## atp6v0d1, V-type proton ATPase subunit d 1 in Danio rerio [Q6PGV1]

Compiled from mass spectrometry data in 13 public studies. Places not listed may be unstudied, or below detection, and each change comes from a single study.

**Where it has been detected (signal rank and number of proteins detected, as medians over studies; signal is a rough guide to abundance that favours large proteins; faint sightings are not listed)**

  brain; no. 41 of 800 (1 study)
  retina; no. 96 of 1300 (1 study)
  tectum and habenula; no. 190 of 720 (1 study)
  telencephalon; no. 210 of 700 (1 study)
  larva; no. 730 of 6000 (1 study)
  eye; no. 510 of 2700 (1 study)
  medulla oblongata; no. 400 of 580 (1 study)
  larval trunk; no. 1700 of 5700 (1 study)
  gastrointestinal tract; no. 1100 of 1700 (1 study)
  atrium; no. 2000 of 5300 (1 study)
  PAC2 cells; no. 2100 of 6400 (1 study)
  embryo; no. 2500 of 5700 (2 studies, 1900 to 3000)
  ventricle; no. 2400 of 5000 (1 study)
  sperm; no. 2400 of 4700 (1 study)
  liver; no. 2700 of 5200 (1 study)